# arl6, ADP-ribosylation factor-like protein 6, Danio rerio

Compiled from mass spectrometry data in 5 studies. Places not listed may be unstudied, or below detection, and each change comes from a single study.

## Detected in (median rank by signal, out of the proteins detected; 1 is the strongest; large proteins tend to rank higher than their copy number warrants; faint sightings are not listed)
- sperm  #1100 of 4700 (1 study)
- eye  #1200 of 2700 (1 study)
- larva  #3200 of 6000 (1 study)
- PAC2 cells  #4100 of 6400 (1 study)
- embryo  #5300 of 7700 (1 study)